**Eid3, EP300-interacting inhibitor of differentiation 3, Mus musculus**

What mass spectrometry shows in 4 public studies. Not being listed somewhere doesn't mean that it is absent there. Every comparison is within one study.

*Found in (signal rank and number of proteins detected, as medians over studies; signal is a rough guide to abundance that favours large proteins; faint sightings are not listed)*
- round spermatids — #3300 of 6100 (2 studies, 3200 to 3500)

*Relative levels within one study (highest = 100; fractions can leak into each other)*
- fractions of neural stem cells: nucleus 100, whole 32, cytosol 26

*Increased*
- Ba-EVs (periodontitis model) vs control EVs, in extracellular vesicles from mouse macrophage cultures: 1.3× (n=3)
- round spermatids vs late diplotene spermatocytes, in sorted male germ cells from mouse testis: 1.8× (n=3)
- early pachytene vs zygotene spermatocytes, in sorted male germ cells from mouse testis: quantified only in Early pachytene (n=3)

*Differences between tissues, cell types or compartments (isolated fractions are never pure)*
- nucleus vs whole cell input, in mouse neural stem cells: 2.9× higher (n=4)
- nucleus vs cytosol, in mouse neural stem cells: 3.7× higher (n=4)